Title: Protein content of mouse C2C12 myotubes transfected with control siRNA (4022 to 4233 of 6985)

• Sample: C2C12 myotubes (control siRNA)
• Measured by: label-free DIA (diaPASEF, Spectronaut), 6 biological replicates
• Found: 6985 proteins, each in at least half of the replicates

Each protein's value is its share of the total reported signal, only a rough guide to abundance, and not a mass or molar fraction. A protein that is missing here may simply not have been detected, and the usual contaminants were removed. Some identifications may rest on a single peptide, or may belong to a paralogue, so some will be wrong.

gene name	protein name	share (ppm)	detected in
Otulin	Ubiquitin thioesterase otulin	24	6/6
Vps41	Vacuolar protein sorting-associated protein 41 homolog	24	6/6
Traf4	TNF receptor-associated factor 4	24	6/6
Rbfox1	RNA-binding protein fox-1 homolog 1	24	6/6
Rnf40	E3 ubiquitin-protein ligase BRE1B	24	6/6
Gemin5	Gem-associated protein 5	24	6/6
Dnajc25	DnaJ homolog subfamily C member 25	24	6/6
Ralgapa1	Ral GTPase-activating protein subunit alpha-1	24	6/6
Arhgdib	Rho GDP-dissociation inhibitor 2	24	6/6
Prps1	Ribose-phosphate pyrophosphokinase 1	24	6/6
Slc25a26	Mitochondrial S-adenosylmethionine carrier protein	24	6/6
Dmap1	DNA methyltransferase 1-associated protein 1	24	6/6
Tbc1d22a	TBC1 domain family member 22A	24	6/6
Nub1	NEDD8 ultimate buster 1	24	6/6
Wdr75	WD repeat-containing protein 75	24	6/6
Trdn	Triadin	24	6/6
Mfn2	Mitofusin-2	24	6/6
Slc66a3	Solute carrier family 66 member 3	24	6/6
B3GNT2	N-acetyllactosaminide beta-1,3-N-acetylglucosaminyltransferase 2	24	6/6
Cenpv	Centromere protein V	24	6/6
Dym	Dymeclin	24	6/6
Ppie	Peptidyl-prolyl cis-trans isomerase E	24	6/6
Slc27a1	Long-chain fatty acid transport protein 1	24	6/6
Pkn2	Serine/threonine-protein kinase N2	24	6/6
Plekhm2	Pleckstrin homology domain-containing family M member 2	24	6/6
Aldh5a1	Succinate-semialdehyde dehydrogenase, mitochondrial	24	6/6
Cnnm3	Metal transporter CNNM3	24	6/6
Msh2	DNA mismatch repair protein Msh2	24	6/6
Arhgef5	Rho guanine nucleotide exchange factor 5	24	6/6
Rela	Transcription factor p65	24	6/6
Pfdn4	Prefoldin subunit 4	24	6/6
Acyp2	Acylphosphatase-2	24	6/6
Snx18	Sorting nexin	24	6/6
Med14	Mediator of RNA polymerase II transcription subunit 14	24	6/6
Pop4	Ribonuclease P protein subunit p29	24	6/6
Ncbp3	Nuclear cap-binding protein subunit 3	24	6/6
Cbr3	Carbonyl reductase [NADPH] 3	24	6/6
Rbm27	RNA-binding protein 27	24	6/6
Trmt61a	tRNA (adenine(58)-N(1))-methyltransferase catalytic subunit TRMT61A	24	6/6
Trip6	Thyroid receptor-interacting protein 6	24	6/6
Abra	Actin-binding Rho-activating protein	23	6/6
Pde6d	Retinal rod rhodopsin-sensitive cGMP 3',5'-cyclic phosphodiesterase subunit delta	23	6/6
Ppp2r5a	Serine/threonine-protein phosphatase 2A 56 kDa regulatory subunit alpha isoform	23	6/6
Natd1	Protein NATD1	23	6/6
Polr2j	DNA-directed RNA polymerase II subunit RPB11	23	6/6
Rrad	GTP-binding protein RAD	23	6/6
Cdc42bpb	Serine/threonine-protein kinase MRCK beta	23	6/6
Pnpla8	Calcium-independent phospholipase A2-gamma	23	6/6
Cox7a1	Cytochrome c oxidase subunit 7A1, mitochondrial	23	6/6
Osbp	Oxysterol-binding protein 1	23	6/6
Cwc27	Spliceosome-associated protein CWC27 homolog	23	6/6
Prc1	Protein regulator of cytokinesis 1	23	6/6
Echdc1	Ethylmalonyl-CoA decarboxylase	23	6/6
Cog7	Conserved oligomeric Golgi complex subunit 7	23	6/6
Serinc3	Serine incorporator 3	23	6/6
Cnot6l	CCR4-NOT transcription complex subunit 6-like	23	6/6
Art1	GPI-linked NAD(P)(+)--arginine ADP-ribosyltransferase 1	23	6/6
Ppp1r3a	Protein phosphatase 1 regulatory subunit 3A	23	6/6
Slc49a4	Solute carrier family 49 member 4	23	6/6
Morc3	MORC family CW-type zinc finger protein 3	23	6/6
Trappc2	Trafficking protein particle complex subunit 2	23	6/6
Gnl1	Guanine nucleotide-binding protein-like 1	23	6/6
Commd5	COMM domain-containing protein 5	23	6/6
Galc	Galactocerebrosidase	23	6/6
Klc4	Kinesin light chain 4	23	6/6
Prpf39	Pre-mRNA-processing factor 39	23	6/6
Deptor	DEP domain-containing mTOR-interacting protein	23	6/6
Spart	Spartin	23	6/6
Bpnt1	3'(2'),5'-bisphosphate nucleotidase 1	23	6/6
Stx18	Syntaxin-18	23	6/6
Zmynd8	Zinc finger, MYND-type-containing 8	23	6/6
Skic3	Superkiller complex protein 3	23	6/6
Ublcp1	Ubiquitin-like domain-containing CTD phosphatase 1	23	6/6
Dcaf1	DDB1- and CUL4-associated factor 1	23	6/6
Tspan8	Tetraspanin-8	23	6/6
Tmem209	Transmembrane protein 209	23	6/6
Syf2	Pre-mRNA-splicing factor SYF2	23	6/6
Lmf1	Lipase maturation factor 1	23	6/6
Zc2hc1a	Zinc finger C2HC domain-containing protein 1A	23	6/6
Uba5	Ubiquitin-like modifier-activating enzyme 5	23	6/6
Nde1	Nuclear distribution protein nudE homolog 1	23	6/6
Pald1	Paladin	23	6/6
Pik3c2a	Phosphatidylinositol 4-phosphate 3-kinase C2 domain-containing subunit alpha	23	6/6
Trir	Telomerase RNA component interacting RNase	23	6/6
Pin4	Peptidyl-prolyl cis-trans isomerase NIMA-interacting 4	23	6/6
Tle3	Transducin-like enhancer protein 3	23	6/6
Nop53	Ribosome biogenesis protein NOP53	23	6/6
Vezt	Vezatin	23	6/6
Mri1	Methylthioribose-1-phosphate isomerase	23	6/6
Cd34	Hematopoietic progenitor cell antigen CD34	23	6/6
Zdhhc13	Palmitoyltransferase ZDHHC13	23	6/6
Usp24	Ubiquitin carboxyl-terminal hydrolase 24	23	6/6
Mybpc2	Myosin-binding protein C, fast-type	23	6/6
Dnajc28	DnaJ homolog subfamily C member 28	23	6/6
Pex13	Peroxisomal membrane protein PEX13	23	6/6
Uck1	Uridine-cytidine kinase 1	23	6/6
Vrk2	Serine/threonine-protein kinase VRK2	23	6/6
Srbd1	S1 RNA-binding domain-containing protein 1	23	6/6
Slc35a2	UDP-galactose translocator	23	6/6
Ogfod1	Prolyl 3-hydroxylase OGFOD1	23	6/6
Mcts1	Malignant T-cell-amplified sequence 1	23	6/6
Fmnl2	Formin-like protein 2	23	6/6
Dapk3	Death-associated protein kinase 3	23	6/6
Ogfod3	2-oxoglutarate and iron-dependent oxygenase domain-containing protein 3	23	6/6
Nol8	Nucleolar protein 8	23	6/6
Rsrc1	Serine/Arginine-related protein 53	23	6/6
Slc5a6	Sodium-dependent multivitamin transporter	23	6/6
Smtn	Smoothelin	23	6/6
Rfc4	Replication factor C subunit 4	23	6/6
Lrrn1	Leucine-rich repeat neuronal protein 1	23	6/6
Rab24	Ras-related protein Rab-24	23	6/6
Tnfrsf10b	Tumor necrosis factor receptor superfamily member 10B	23	6/6
Wwtr1	WW domain-containing transcription regulator protein 1	23	6/6
Sytl2	Synaptotagmin-like protein 2	23	6/6
Sap30bp	SAP30-binding protein	23	6/6
Rpa3	Replication protein A 14 kDa subunit	23	6/6
Coro7	Coronin-7	23	6/6
Cox18	Cytochrome c oxidase assembly protein COX18, mitochondrial	23	6/6
Borcs6	BLOC-1-related complex subunit 6	23	6/6
Pdf	Peptide deformylase, mitochondrial	23	6/6
Gemin4	Gem (Nuclear organelle) associated protein 4	23	6/6
Vars2	Valine--tRNA ligase, mitochondrial	23	6/6
Lrba	Lipopolysaccharide-responsive and beige-like anchor protein	22	6/6
Lyar	Cell growth-regulating nucleolar protein	22	6/6
Ring1	E3 ubiquitin-protein ligase RING1	22	6/6
Oxld1	Oxidoreductase-like domain-containing protein 1	22	6/6
Itch	E3 ubiquitin-protein ligase Itchy	22	6/6
Slc27a3	Long-chain fatty acid transport protein 3	22	6/6
Med1	Mediator of RNA polymerase II transcription subunit 1	22	6/6
Tacc2	Transforming acidic coiled-coil-containing protein 2	22	6/6
Arhgap42	Rho GTPase-activating protein 42	22	6/6
Usf1	Upstream stimulatory factor 1	22	6/6
Lancl2	LanC-like protein 2	22	6/6
Commd9	COMM domain-containing protein 9	22	6/6
Trappc11	Trafficking protein particle complex subunit 11	22	6/6
Ndrg3	Protein NDRG3	22	6/6
Noc2l	Nucleolar complex protein 2 homolog	22	6/6
Sptlc2	Serine palmitoyltransferase 2	22	6/6
Wdr3	WD repeat-containing protein 3	22	6/6
Bnip3l	BCL2/adenovirus E1B 19 kDa protein-interacting protein 3-like	22	6/6
Gtf3c5	General transcription factor 3C polypeptide 5	22	6/6
Zfand1	AN1-type zinc finger protein 1	22	6/6
Sting1	Stimulator of interferon genes protein	22	6/6
Fcho2	F-BAR domain only protein 2	22	6/6
Rab34	Ras-related protein Rab-34	22	6/6
Hat1	Histone acetyltransferase type B catalytic subunit	22	6/6
Myo18b	Myosin XVIIIb	22	6/6
Bles03	UPF0696 protein C11orf68 homolog	22	6/6
Nudt16l1	Tudor-interacting repair regulator protein	22	6/6
Echdc3	Enoyl-CoA hydratase domain-containing protein 3, mitochondrial	22	6/6
Ccdc9	Coiled-coil domain-containing protein 9	22	6/6
Rab4a	Ras-related protein Rab-4A	22	6/6
Blvrb	Flavin reductase (NADPH)	22	6/6
Slc4a2	Anion exchange protein	22	6/6
Pip4k2c	Phosphatidylinositol 5-phosphate 4-kinase type-2 gamma	22	6/6
Mrm1	rRNA methyltransferase 1, mitochondrial	22	6/6
Get4	Golgi to ER traffic protein 4 homolog	22	6/6
Abi2	Abl interactor 2	22	6/6
Alg9	Alpha-1,2-mannosyltransferase ALG9	22	6/6
Rin1	Ras and Rab interactor 1	22	6/6
Wasl	Actin nucleation-promoting factor WASL	22	6/6
Atn1	Atrophin-1	22	6/6
Tbcd	Tubulin-specific chaperone D	22	6/6
Mboat7	Membrane-bound acylglycerophosphatidylinositol O-acyltransferase MBOAT7	22	6/6
Bet1l	BET1-like protein	22	6/6
Ubqln4	Ubiquilin-4	22	6/6
Cd109	CD109 antigen	22	6/6
Msrb3	Peptide-methionine (R)-S-oxide reductase	22	6/6
Pex10	Peroxisome biogenesis factor 10	22	6/6
Sh3pxd2b	SH3 and PX domain-containing protein 2B	22	6/6
Nqo1	NAD(P)H dehydrogenase [quinone] 1	22	6/6
Fzd1	Frizzled-1	22	6/6
Polr2d	DNA-directed RNA polymerase II subunit RPB4	22	6/6
Add1	Alpha-adducin	22	6/6
Cops7b	COP9 signalosome complex subunit 7b	22	6/6
Tmem70	Transmembrane protein 70, mitochondrial	22	6/6
Pkia	cAMP-dependent protein kinase inhibitor alpha	22	6/6
Zc3hav1	Zinc finger CCCH-type antiviral protein 1	22	6/6
Foxred1	FAD-dependent oxidoreductase domain-containing protein 1	22	6/6
Numb	Protein numb homolog	22	6/6
Crlf1	Cytokine receptor-like factor 1	22	6/6
Vcpip1	Deubiquitinating protein VCPIP1	22	6/6
Nemf	Ribosome quality control complex subunit NEMF	22	6/6
Elp3	Elongator complex protein 3	22	6/6
Noa1	Nitric oxide-associated protein 1	22	6/6
Scamp5	Secretory carrier-associated membrane protein 5	22	6/6
Phpt1	14 kDa phosphohistidine phosphatase	22	6/6
5730455P16Rik	Protein Njmu-R1	22	6/6
Csnk1g1	Casein kinase I isoform gamma-1	22	6/6
Cmbl	Carboxymethylenebutenolidase homolog	22	6/6
Setd7	Histone-lysine N-methyltransferase SETD7	22	6/6
Scyl1	N-terminal kinase-like protein	22	6/6
Tns3	Tensin-3	22	6/6
Mgst1	Microsomal glutathione S-transferase 1	22	5/6
Nfkb1	Nuclear factor NF-kappa-B p105 subunit	22	6/6
Rhbdd1	Rhomboid-related protein 4	22	6/6
Rpp40	Ribonuclease P protein subunit p40	22	6/6
Mdn1	Midasin	22	6/6
Gabpa	GA-binding protein alpha chain	22	6/6
Map3k20	Mitogen-activated protein kinase kinase kinase 20	22	6/6
Man1b1	Endoplasmic reticulum mannosyl-oligosaccharide 1,2-alpha-mannosidase	22	6/6
Ube4a	Ubiquitin conjugation factor E4 A	22	6/6
Hmga2	High mobility group protein HMGI-C	22	6/6
Nbn	Nibrin	22	6/6
Fdx2	Ferredoxin-2, mitochondrial	22	6/6
Mad2l1bp	MAD2L1-binding protein	22	6/6
B3galt6	Beta-1,3-galactosyltransferase 6	22	6/6
Ado	2-aminoethanethiol dioxygenase	22	6/6
Smpx	Small muscular protein	22	6/6
Rps19bp1	Active regulator of SIRT1	22	6/6
Gbe1	1,4-alpha-glucan-branching enzyme	21	6/6
Paat	ATPase PAAT	21	6/6